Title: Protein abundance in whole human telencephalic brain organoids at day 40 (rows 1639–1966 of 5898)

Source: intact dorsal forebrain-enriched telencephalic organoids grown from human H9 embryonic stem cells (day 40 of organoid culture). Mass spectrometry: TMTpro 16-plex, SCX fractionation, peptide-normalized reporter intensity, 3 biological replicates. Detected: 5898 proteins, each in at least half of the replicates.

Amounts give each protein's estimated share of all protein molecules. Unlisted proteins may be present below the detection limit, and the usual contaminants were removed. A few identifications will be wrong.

gene name	accession	name	share (%)
GLIPR2	Q9H4G4	Golgi-associated plant pathogenesis-related protein 1	0.017
ARRB2	P32121	Beta-arrestin-2	0.017
PDXK	O00764	Pyridoxal kinase	0.017
HSPBP1	Q9NZL4	Hsp70-binding protein 1	0.017
RBM10	P98175	RNA-binding protein 10	0.017
RBM26	Q5T8P6	RNA-binding protein 26	0.017
THOC7	Q6I9Y2	THO complex subunit 7	0.017
PITHD1	Q9GZP4	PITH domain-containing protein 1	0.017
LMAN1	P49257	Protein ERGIC-53	0.017
SF3A2	Q15428	Splicing factor 3A subunit 2	0.017
GSKIP	Q9P0R6	GSK3B-interacting protein	0.017
GSK3A	P49840	Glycogen synthase kinase-3 alpha	0.017
NIT1	Q86X76	Deaminated glutathione amidase	0.017
MRPL58	Q14197	Large ribosomal subunit protein mL62	0.016
OGA	O60502	Protein O-GlcNAcase	0.016
MRPS27	Q92552	Small ribosomal subunit protein mS27	0.016
SS18L1	O75177	Calcium-responsive transactivator	0.016
COMMD3	Q9UBI1	COMM domain-containing protein 3	0.016
ATL1	Q8WXF7	Atlastin-1	0.016
SMN1	Q16637	Survival motor neuron protein	0.016
KAT8	Q9H7Z6	Histone acetyltransferase KAT8	0.016
PRPF4	O43172	U4/U6 small nuclear ribonucleoprotein Prp4	0.016
CLINT1	Q14677	Clathrin interactor 1	0.016
RAB5A	P20339	Ras-related protein Rab-5A	0.016
MTAP	Q13126	S-methyl-5'-thioadenosine phosphorylase	0.016
BCAT1	P54687	Branched-chain-amino-acid aminotransferase, cytosolic	0.016
STMN3	Q9NZ72	Stathmin-3	0.016
MAPRE2	Q15555	Microtubule-associated protein RP/EB family member 2	0.016
NOVA2	Q9UNW9	RNA-binding protein Nova-2	0.016
EIF5A	P63241	Eukaryotic translation initiation factor 5A-1	0.016
HK2	P52789	Hexokinase-2	0.016
MRPL34	Q9BQ48	Large ribosomal subunit protein bL34m	0.016
RABGGTB	P53611	Geranylgeranyl transferase type-2 subunit beta	0.016
TOMM70	O94826	Mitochondrial import receptor subunit TOM70	0.016
RETREG2	Q8NC44	Reticulophagy regulator 2	0.016
LDAH	Q9H6V9	Lipid droplet-associated hydrolase	0.016
HSPA4L	O95757	Heat shock 70 kDa protein 4L	0.016
GABPA	Q06546	GA-binding protein alpha chain	0.016
APEH	P13798	Acylamino-acid-releasing enzyme	0.016
PKIA	P61925	cAMP-dependent protein kinase inhibitor alpha	0.016
ARIH1	Q9Y4X5	E3 ubiquitin-protein ligase ARIH1	0.016
CPSF1	Q10570	Cleavage and polyadenylation specificity factor subunit 1	0.016
NUCB2	P80303	Nucleobindin-2	0.016
DAP3	P51398	Small ribosomal subunit protein mS29	0.016
SMARCA4	P51532	SWI/SNF-related matrix-associated actin-dependent regulator of chromatin subfamily A member 4	0.016
COX7A2	P14406	Cytochrome c oxidase subunit 7A2, mitochondrial	0.016
SLK	Q9H2G2	STE20-like serine/threonine-protein kinase	0.016
PAK3	O75914	Serine/threonine-protein kinase PAK 3	0.016
ASNS	P08243	Asparagine synthetase [glutamine-hydrolyzing]	0.016
WDR48	Q8TAF3	WD repeat-containing protein 48	0.016
DNPEP	Q9ULA0	Aspartyl aminopeptidase	0.016
TNPO3	Q9Y5L0	Transportin-3	0.016
UCHL3	P15374	Ubiquitin carboxyl-terminal hydrolase isozyme L3	0.016
BLOC1S2	Q6QNY1	Biogenesis of lysosome-related organelles complex 1 subunit 2	0.016
ARHGAP1	Q07960	Rho GTPase-activating protein 1	0.016
SMARCC1	Q92922	SWI/SNF complex subunit SMARCC1	0.016
RPAP3	Q9H6T3	RNA polymerase II-associated protein 3	0.016
GPX7	Q96SL4	Glutathione peroxidase 7	0.016
BTF3	P20290	Transcription factor BTF3	0.016
PES1	O00541	Pescadillo homolog	0.016
EHD1	Q9H4M9	EH domain-containing protein 1	0.016
NUP133	Q8WUM0	Nuclear pore complex protein Nup133	0.016
FLOT1	O75955	Flotillin-1	0.016
STAU1	O95793	Double-stranded RNA-binding protein Staufen homolog 1	0.016
SNF8	Q96H20	Vacuolar-sorting protein SNF8	0.016
CCDC25	Q86WR0	Coiled-coil domain-containing protein 25	0.016
PCBD1	P61457	Pterin-4-alpha-carbinolamine dehydratase	0.016
SMARCD1	Q96GM5	SWI/SNF-related matrix-associated actin-dependent regulator of chromatin subfamily D member 1	0.016
NMT1	P30419	Glycylpeptide N-tetradecanoyltransferase 1	0.016
DNAJC11	Q9NVH1	DnaJ homolog subfamily C member 11	0.016
COX6B1	P14854	Cytochrome c oxidase subunit 6B1	0.016
NOSIP	Q9Y314	Nitric oxide synthase-interacting protein	0.016
MTX2	O75431	Metaxin-2	0.016
SEPTIN5	Q99719	Septin-5	0.016
RHOA	P61586	Transforming protein RhoA	0.016
POLD2	P49005	DNA polymerase delta subunit 2	0.016
THY1	P04216	Thy-1 membrane glycoprotein	0.016
RALYL	Q86SE5	RNA-binding Raly-like protein	0.016
BRK1	Q8WUW1	Protein BRICK1	0.016
LAMP1	P11279	Lysosome-associated membrane glycoprotein 1	0.016
TAX1BP3	O14907	Tax1-binding protein 3	0.016
SERPINB6	P35237	Serpin B6	0.016
SPTLC1	O15269	Serine palmitoyltransferase 1	0.016
ARMCX3	Q9UH62	Armadillo repeat-containing X-linked protein 3	0.016
PURB	Q96QR8	Transcriptional regulator protein Pur-beta	0.016
CHMP2A	O43633	Charged multivesicular body protein 2a	0.016
GLB1	P16278	Beta-galactosidase	0.016
LAMTOR2	Q9Y2Q5	Ragulator complex protein LAMTOR2	0.016
CLPP	Q16740	ATP-dependent Clp protease proteolytic subunit, mitochondrial	0.016
AP3D1	O14617	AP-3 complex subunit delta-1	0.016
FTO	Q9C0B1	Alpha-ketoglutarate-dependent dioxygenase FTO	0.016
CTSB	P07858	Cathepsin B	0.016
FNTB	P49356	Protein farnesyltransferase subunit beta	0.016
NELFB	Q8WX92	Negative elongation factor B	0.016
ARHGAP35	Q9NRY4	Rho GTPase-activating protein 35	0.016
MRPS30	Q9NP92	Large ribosomal subunit protein mL65	0.016
PPP6R3	Q5H9R7	Serine/threonine-protein phosphatase 6 regulatory subunit 3	0.016
DACH1	Q9UI36	Dachshund homolog 1	0.016
SRP54	P61011	Signal recognition particle subunit SRP54	0.016
AS3MT	Q9HBK9	Arsenite methyltransferase	0.016
GATD1	Q8NB37	Glutamine amidotransferase-like class 1 domain-containing protein 1	0.016
NDUFS2	O75306	NADH dehydrogenase [ubiquinone] iron-sulfur protein 2, mitochondrial	0.016
AP2A2	O94973	AP-2 complex subunit alpha-2	0.016
QDPR	P09417	Dihydropteridine reductase	0.016
DYNLT3	P51808	Dynein light chain Tctex-type 3	0.016
CHMP3	Q9Y3E7	Charged multivesicular body protein 3	0.016
EIF1AD	Q8N9N8	Probable RNA-binding protein EIF1AD	0.016
ROCK2	O75116	Rho-associated protein kinase 2	0.016
THOC5	Q13769	THO complex subunit 5	0.016
CASP6	P55212	Caspase-6	0.016
AMPD2	Q01433	AMP deaminase 2	0.016
GMPPB	Q9Y5P6	Mannose-1-phosphate guanylyltransferase catalytic subunit beta	0.016
DDX21	Q9NR30	Nucleolar RNA helicase 2	0.015
TPM1	P09493	Tropomyosin alpha-1 chain	0.015
TYMS	P04818	Thymidylate synthase	0.015
FKBP8	Q14318	Peptidyl-prolyl cis-trans isomerase FKBP8	0.015
PHYHIPL	Q96FC7	Phytanoyl-CoA hydroxylase-interacting protein-like	0.015
ZC3H14	Q6PJT7	Zinc finger CCCH domain-containing protein 14	0.015
RABGAP1	Q9Y3P9	Rab GTPase-activating protein 1	0.015
GYS1	P13807	Glycogen [starch] synthase, muscle	0.015
PDLIM5	Q96HC4	PDZ and LIM domain protein 5	0.015
GNL3	Q9BVP2	Guanine nucleotide-binding protein-like 3	0.015
FSD1	Q9BTV5	Fibronectin type III and SPRY domain-containing protein 1	0.015
MAOA	P21397	Amine oxidase [flavin-containing] A	0.015
DLGAP4	Q9Y2H0	Disks large-associated protein 4	0.015
NUP98	P52948	Nuclear pore complex protein Nup98-Nup96	0.015
WDFY1	Q8IWB7	WD repeat and FYVE domain-containing protein 1	0.015
SLC25A12	O75746	Electrogenic aspartate/glutamate antiporter SLC25A12, mitochondrial	0.015
RBM34	P42696	RNA-binding protein 34	0.015
CST3	P01034	Cystatin-C	0.015
RAB5B	P61020	Ras-related protein Rab-5B	0.015
LBR	Q14739	Delta(14)-sterol reductase LBR	0.015
EIF4E	P06730	Eukaryotic translation initiation factor 4E	0.015
SKIC8	Q9GZS3	Superkiller complex protein 8	0.015
GFER	P55789	FAD-linked sulfhydryl oxidase ALR	0.015
C1orf50	Q9BV19	Uncharacterized protein C1orf50	0.015
SH3PXD2B	A1X283	SH3 and PX domain-containing protein 2B	0.015
HCCS	P53701	Holocytochrome c-type synthase	0.015
MRPL12	P52815	Large ribosomal subunit protein bL12m	0.015
LCMT1	Q9UIC8	Leucine carboxyl methyltransferase 1	0.015
HOOK3	Q86VS8	Protein Hook homolog 3	0.015
RFC3	P40938	Replication factor C subunit 3	0.015
CNOT2	Q9NZN8	CCR4-NOT transcription complex subunit 2	0.015
LACTB2	Q53H82	Endoribonuclease LACTB2	0.015
OPA1	O60313	Dynamin-like GTPase OPA1, mitochondrial	0.015
APPL1	Q9UKG1	DCC-interacting protein 13-alpha	0.015
NDUFC2	O95298	NADH dehydrogenase [ubiquinone] 1 subunit C2	0.015
UNC119B	A6NIH7	Protein unc-119 homolog B	0.015
ASDURF	L0R819	ASNSD1 upstream open reading frame protein	0.015
CHMP1B	Q7LBR1	Charged multivesicular body protein 1b	0.015
CUL1	Q13616	Cullin-1	0.015
IDH3B	O43837	Isocitrate dehydrogenase [NAD] subunit beta, mitochondrial	0.015
ACTR3B	Q9P1U1	Actin-related protein 3B	0.015
RFK	Q969G6	Riboflavin kinase	0.015
FAM162A	Q96A26	Protein FAM162A	0.015
RBPJ	Q06330	Recombining binding protein suppressor of hairless	0.015
CAD	P27708	Multifunctional protein CAD	0.015
DDRGK1	Q96HY6	DDRGK domain-containing protein 1	0.015
UBE3A	Q05086	Ubiquitin-protein ligase E3A	0.015
TTC1	Q99614	Tetratricopeptide repeat protein 1	0.015
BAG6	P46379	Large proline-rich protein BAG6	0.015
ARMC6	Q6NXE6	Armadillo repeat-containing protein 6	0.015
NIP7	Q9Y221	60S ribosome subunit biogenesis protein NIP7 homolog	0.015
IARS2	Q9NSE4	Isoleucine--tRNA ligase, mitochondrial	0.015
PJA1	Q8NG27	E3 ubiquitin-protein ligase Praja-1	0.015
C11orf54	Q9H0W9	Ester hydrolase C11orf54	0.015
CTBP2	P56545	C-terminal-binding protein 2	0.015
ARF4	P18085	ADP-ribosylation factor 4	0.015
EGLN1	Q9GZT9	Egl nine homolog 1	0.015
PRCC	Q92733	Proline-rich protein PRCC	0.015
SGTB	Q96EQ0	Small glutamine-rich tetratricopeptide repeat-containing protein beta	0.015
LIG3	P49916	DNA ligase 3	0.015
MCMBP	Q9BTE3	Mini-chromosome maintenance complex-binding protein	0.015
KLC4	Q9NSK0	Kinesin light chain 4	0.015
RSU1	Q15404	Ras suppressor protein 1	0.015
NUDT16L1	Q9BRJ7	Tudor-interacting repair regulator protein	0.015
RRP1B	Q14684	Ribosomal RNA processing protein 1 homolog B	0.015
NSUN2	Q08J23	RNA cytosine C(5)-methyltransferase NSUN2	0.015
GNA11	P29992	Guanine nucleotide-binding protein subunit alpha-11	0.015
BCS1L	Q9Y276	Mitochondrial chaperone BCS1	0.015
PRKAG1	P54619	5'-AMP-activated protein kinase subunit gamma-1	0.015
PIP4K2C	Q8TBX8	Phosphatidylinositol 5-phosphate 4-kinase type-2 gamma	0.015
LETM1	O95202	Mitochondrial proton/calcium exchanger protein	0.015
ARMT1	Q9H993	Damage-control phosphatase ARMT1	0.015
FNBP1L	Q5T0N5	Formin-binding protein 1-like	0.015
TAF15	Q92804	TATA-binding protein-associated factor 2N	0.015
DCPS	Q96C86	m7GpppX diphosphatase	0.015
MRPL27	Q9P0M9	Large ribosomal subunit protein bL27m	0.015
CRTAP	O75718	Cartilage-associated protein	0.015
NUP214	P35658	Nuclear pore complex protein Nup214	0.015
STAT1	P42224	Signal transducer and activator of transcription 1-alpha/beta	0.015
EXOSC1	Q9Y3B2	Exosome complex component CSL4	0.015
CPT2	P23786	Carnitine O-palmitoyltransferase 2, mitochondrial	0.015
CPSF4	O95639	Cleavage and polyadenylation specificity factor subunit 4	0.015
STOM	P27105	Stomatin	0.015
NDUFA11	Q86Y39	NADH dehydrogenase [ubiquinone] 1 alpha subcomplex subunit 11	0.015
UBA3	Q8TBC4	NEDD8-activating enzyme E1 catalytic subunit	0.015
FLYWCH2	Q96CP2	FLYWCH family member 2	0.015
UFL1	O94874	E3 UFM1-protein ligase 1	0.015
SLC16A3	O15427	Monocarboxylate transporter 4	0.015
NXT1	Q9UKK6	NTF2-related export protein 1	0.015
NOVA1	P51513	RNA-binding protein Nova-1	0.015
ALDH5A1	P51649	Succinate-semialdehyde dehydrogenase, mitochondrial	0.015
GATAD2B	Q8WXI9	Transcriptional repressor p66-beta	0.015
POLDIP2	Q9Y2S7	Polymerase delta-interacting protein 2	0.015
SMAP2	Q8WU79	Stromal membrane-associated protein 2	0.015
GINS3	Q9BRX5	DNA replication complex GINS protein PSF3	0.015
TEX10	Q9NXF1	Testis-expressed protein 10	0.015
ATP6AP2	O75787	Renin receptor	0.015
PPIL4	Q8WUA2	Peptidyl-prolyl cis-trans isomerase-like 4	0.015
TTLL12	Q14166	Tubulin--tyrosine ligase-like protein 12	0.015
PAM16	Q9Y3D7	Mitochondrial import inner membrane translocase subunit TIM16	0.014
UGGT1	Q9NYU2	UDP-glucose:glycoprotein glucosyltransferase 1	0.014
MRPS2	Q9Y399	Small ribosomal subunit protein uS2m	0.014
VCAN	P13611	Versican core protein	0.014
CBS	P0DN79	Cystathionine beta-synthase-like protein	0.014
BABAM2	Q9NXR7	BRISC and BRCA1-A complex member 2	0.014
VPS33B	Q9H267	Vacuolar protein sorting-associated protein 33B	0.014
DNM2	P50570	Dynamin-2	0.014
PAF1	Q8N7H5	RNA polymerase II-associated factor 1 homolog	0.014
MIEN1	Q9BRT3	Migration and invasion enhancer 1	0.014
PRCP	P42785	Lysosomal Pro-X carboxypeptidase	0.014
RRBP1	Q9P2E9	Ribosome-binding protein 1	0.014
PGP	A6NDG6	Glycerol-3-phosphate phosphatase	0.014
TRAPPC6B	Q86SZ2	Trafficking protein particle complex subunit 6B	0.014
RB1	P06400	Retinoblastoma-associated protein	0.014
SLC39A7	Q92504	Zinc transporter SLC39A7	0.014
HUWE1	Q7Z6Z7	E3 ubiquitin-protein ligase HUWE1	0.014
CDKN2AIP	Q9NXV6	CDKN2A-interacting protein	0.014
ATP1A3	P13637	Sodium/potassium-transporting ATPase subunit alpha-3	0.014
ISY1	Q9ULR0	Pre-mRNA-splicing factor ISY1 homolog	0.014
CCDC97	Q96F63	Coiled-coil domain-containing protein 97	0.014
TBL1XR1	Q9BZK7	F-box-like/WD repeat-containing protein TBL1XR1	0.014
PREB	Q9HCU5	Guanine nucleotide-exchange factor SEC12	0.014
HEXB	P07686	Beta-hexosaminidase subunit beta	0.014
BRIX1	Q8TDN6	Ribosome biogenesis protein BRX1 homolog	0.014
DPM1	O60762	Dolichol-phosphate mannosyltransferase subunit 1	0.014
PANK4	Q9NVE7	4'-phosphopantetheine phosphatase	0.014
TIMM44	O43615	Mitochondrial import inner membrane translocase subunit TIM44	0.014
NDUFB6	O95139	NADH dehydrogenase [ubiquinone] 1 beta subcomplex subunit 6	0.014
ABHD6	Q9BV23	Monoacylglycerol lipase ABHD6	0.014
COL18A1	P39060	Collagen alpha-1(XVIII) chain	0.014
STXBP3	O00186	Syntaxin-binding protein 3	0.014
EIF2B4	Q9UI10	Translation initiation factor eIF2B subunit delta	0.014
TP53I3	Q53FA7	Quinone oxidoreductase PIG3	0.014
EPHX1	P07099	Epoxide hydrolase 1	0.014
ABCF2	Q9UG63	ATP-binding cassette sub-family F member 2	0.014
FKBP10	Q96AY3	Peptidyl-prolyl cis-trans isomerase FKBP10	0.014
NLN	Q9BYT8	Neurolysin, mitochondrial	0.014
RAP1B	P61224	Ras-related protein Rap-1b	0.014
NAXE	Q8NCW5	NAD(P)H-hydrate epimerase	0.014
SEH1L	Q96EE3	Nucleoporin SEH1	0.014
ACSL4	O60488	Long-chain-fatty-acid--CoA ligase 4	0.014
ETHE1	O95571	Persulfide dioxygenase ETHE1, mitochondrial	0.014
SYAP1	Q96A49	Synapse-associated protein 1	0.014
IQGAP2	Q13576	Ras GTPase-activating-like protein IQGAP2	0.014
PELO	Q9BRX2	Protein pelota homolog	0.014
NAPB	Q9H115	Beta-soluble NSF attachment protein	0.014
SCFD1	Q8WVM8	Sec1 family domain-containing protein 1	0.014
FERMT2	Q96AC1	Fermitin family homolog 2	0.014
USP47	Q96K76	Ubiquitin carboxyl-terminal hydrolase 47	0.014
SACM1L	Q9NTJ5	Phosphatidylinositol-3-phosphatase SAC1	0.014
NUBP1	P53384	Cytosolic Fe-S cluster assembly factor NUBP1	0.014
GNAQ	P50148	Guanine nucleotide-binding protein G(q) subunit alpha	0.014
VANGL2	Q9ULK5	Vang-like protein 2	0.014
PMM2	O15305	Phosphomannomutase 2	0.014
ZNF326	Q5BKZ1	DBIRD complex subunit ZNF326	0.014
PEX14	O75381	Peroxisomal membrane protein PEX14	0.014
TNKS1BP1	Q9C0C2	182 kDa tankyrase-1-binding protein	0.014
WRNIP1	Q96S55	ATPase WRNIP1	0.014
CD200	P41217	OX-2 membrane glycoprotein	0.014
GYG1	P46976	Glycogenin-1	0.014
USF1	P22415	Upstream stimulatory factor 1	0.014
NAGK	Q9UJ70	N-acetyl-D-glucosamine kinase	0.014
VPS28	Q9UK41	Vacuolar protein sorting-associated protein 28 homolog	0.014
HSD17B7	P56937	3-keto-steroid reductase/17-beta-hydroxysteroid dehydrogenase 7	0.014
SRRM2	Q9UQ35	Serine/arginine repetitive matrix protein 2	0.014
FYTTD1	Q96QD9	UAP56-interacting factor	0.014
MRPL11	Q9Y3B7	Large ribosomal subunit protein uL11m	0.014
TJP1	Q07157	Tight junction protein 1	0.014
NOLC1	Q14978	Nucleolar and coiled-body phosphoprotein 1	0.014
FMR1	Q06787	Fragile X messenger ribonucleoprotein 1	0.014
RBBP9	O75884	Serine hydrolase RBBP9	0.014
CYB5R1	Q9UHQ9	NADH-cytochrome b5 reductase 1	0.014
METAP1	P53582	Methionine aminopeptidase 1	0.014
TKFC	Q3LXA3	Triokinase/FMN cyclase	0.014
TWF2	Q6IBS0	Twinfilin-2	0.014
PNKP	Q96T60	Bifunctional polynucleotide phosphatase/kinase	0.014
NUBP2	Q9Y5Y2	Cytosolic Fe-S cluster assembly factor NUBP2	0.014
CNPY3	Q9BT09	Protein canopy homolog 3	0.014
CPSF3	Q9UKF6	Cleavage and polyadenylation specificity factor subunit 3	0.014
EIF4EBP2	Q13542	Eukaryotic translation initiation factor 4E-binding protein 2	0.014
SAR1A	Q9NR31	Small COPII coat GTPase SAR1A	0.014
CNPY4	Q8N129	Protein canopy homolog 4	0.014
MRPL47	Q9HD33	Large ribosomal subunit protein uL29m	0.014
NUP107	P57740	Nuclear pore complex protein Nup107	0.014
SP3	Q02447	Transcription factor Sp3	0.014
BROX	Q5VW32	BRO1 domain-containing protein BROX	0.014
ERLIN1	O75477	Erlin-1	0.014
POLR2A	P24928	DNA-directed RNA polymerase II subunit RPB1	0.014
COPE	O14579	Coatomer subunit epsilon	0.014
AP2A1	O95782	AP-2 complex subunit alpha-1	0.014
LIG1	P18858	DNA ligase 1	0.014
LARP1	Q6PKG0	La-related protein 1	0.014
NPLOC4	Q8TAT6	Nuclear protein localization protein 4 homolog	0.014
GPD1L	Q8N335	Glycerol-3-phosphate dehydrogenase 1-like protein	0.014
ACTR10	Q9NZ32	Actin-related protein 10	0.014
SDR39U1	Q9NRG7	Epimerase family protein SDR39U1	0.014
TBC1D15	Q8TC07	TBC1 domain family member 15	0.014
TCF25	Q9BQ70	Ribosome quality control complex subunit TCF25	0.014
EXOC7	Q9UPT5	Exocyst complex component 7	0.014
STUB1	Q9UNE7	E3 ubiquitin-protein ligase CHIP	0.014
PLPP3	O14495	Phospholipid phosphatase 3	0.014
PBRM1	Q86U86	Protein polybromo-1	0.014
RAD23A	P54725	UV excision repair protein RAD23 homolog A	0.014
CFAP20	Q9Y6A4	Cilia- and flagella-associated protein 20	0.014
NRDC	O43847	Nardilysin	0.014
GLDC	P23378	Glycine dehydrogenase (decarboxylating), mitochondrial	0.014
CNOT7	Q9UIV1	CCR4-NOT transcription complex subunit 7	0.014
AARSD1	Q9BTE6	Alanyl-tRNA editing protein Aarsd1	0.014
GOLM1	Q8NBJ4	Golgi membrane protein 1	0.014
MAPRE3	Q9UPY8	Microtubule-associated protein RP/EB family member 3	0.014
EMC2	Q15006	ER membrane protein complex subunit 2	0.014
EEA1	Q15075	Early endosome antigen 1	0.014
PBK	Q96KB5	Lymphokine-activated killer T-cell-originated protein kinase	0.014
WDR45B	Q5MNZ6	WD repeat domain phosphoinositide-interacting protein 3	0.014
GAR1	Q9NY12	H/ACA ribonucleoprotein complex subunit 1	0.014
LIMD2	Q9BT23	LIM domain-containing protein 2	0.014